**TMEM219 (Insulin-like growth factor-binding protein 3 receptor), Homo sapiens [Q86XT9]**

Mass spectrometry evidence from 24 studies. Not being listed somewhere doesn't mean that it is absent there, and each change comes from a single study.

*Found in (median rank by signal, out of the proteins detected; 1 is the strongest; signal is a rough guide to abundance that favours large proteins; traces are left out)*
• sperm	#3600 of 6800 (2 studies, 2700 to 4500)
• iPSC-derived endothelial cells	#3600 of 6700 (1 study)
• HUVEC	#3600 of 6000 (1 study)
• IMR-90 cells	#4200 of 7500 (1 study)
• NCI-H660 cells	#4800 of 9500 (1 study)
• aortic smooth muscle cells	#3600 of 5300 (1 study)
• exocrine pancreas	#4400 of 6700 (1 study)
• induced pluripotent stem cells	#4600 of 7300 (1 study)
• MV4-11 cells	#5000 of 8400 (2 studies, 3400 to 6600)
• leukemic stem/progenitor cells	#4900 of 7800 (1 study)
• mobilized peripheral blood CD34+ cells	#5200 of 8300 (1 study)
• MCF7 cells	#6100 of 8900 (1 study)
• iPSC-derived macrophages	#6300 of 9100 (1 study)
• HCT116 cells	#7000 of 11000 (1 study)

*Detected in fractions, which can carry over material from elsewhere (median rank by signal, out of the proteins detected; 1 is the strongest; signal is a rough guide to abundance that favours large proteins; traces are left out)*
• A549 cells, late endosomes (Homo sapiens with Influenza A virus)	#1800 of 7200 (1 study)

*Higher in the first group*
• human DLD-1 colorectal cancer cells | WEHI-092 (10 µM, 6 h) vs DMSO | quantified only in WEHI-092 6 h (n=5)
• human DLD-1 colorectal adenocarcinoma cells | WEHI-092 (6 h) vs DMSO | quantified only in WEHI-092 6 h (n=5)
• human HFFF-TERT fibroblasts, cell-surface glycoprotein enrichment | vaccinia virus infection (18 h) vs mock | 2.2-fold (n=2)
• human HMC3 microglial cells | narciclasine (24 h) vs DMSO | 1.6-fold (n=3)
• human HMC3 microglial cells | Torin2 (24 h) vs DMSO | 1.9-fold (n=3)
• human KOLF2.1J iPSCs differentiated into neurons in culture | day 7 of neuronal differentiation vs undifferentiated iPSCs | 3-fold (n=5)
• human KOLF2.1J iPSCs differentiated into neurons in culture | day 10 of neuronal differentiation vs undifferentiated iPSCs | 2.7-fold (n=5)
• human KOLF2.1J iPSCs differentiated into neurons in culture | day 14 of neuronal differentiation vs undifferentiated iPSCs | 2.8-fold (n=5)
• human KOLF2.1J iPSCs differentiated into neurons in culture | day 21 of neuronal differentiation vs undifferentiated iPSCs | 2.7-fold (n=5)
• human KOLF2.1J iPSCs differentiated into neurons in culture | day 28 of neuronal differentiation vs undifferentiated iPSCs | 1.8-fold (n=5)
• human Ff-I01 iPSCs differentiated into hepatocyte-like cells in 2D culture | day 21 of differentiation vs day 0 iPSCs | 2.2-fold (n=3)
• human LNCaP cells grown in charcoal-stripped serum medium | 10 nM R1881 vs ethanol vehicle | 2.3-fold (n=3)
• human NCI-H1944 lung adenocarcinoma cells | IFN-γ (48 h) vs no IFN-γ, both with PTP4A1 siRNA | 1.4-fold (n=3)

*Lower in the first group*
• human HEK293T cells | MLN4924 (2 µM, 24 h) vs DMSO | 1.7-fold (n=3)
• human induced pluripotent stem cells differentiated into keratinocytes in culture | passage 0 vs day 17 of differentiation | 1.6-fold (n=5)
• in vitro differentiated human SGBS adipocytes | 10 µM TBBPA vs DMSO (8 days) | 1.5-fold (n=4)
• in vitro differentiated human SGBS adipocytes | 10 µM TCBPA vs DMSO (8 days) | 1.7-fold (n=4)

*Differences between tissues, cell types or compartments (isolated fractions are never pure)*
• Homo sapiens A549 cells | late vs early endosomes, infected without amphotericin B | 2.1-fold higher (n=3)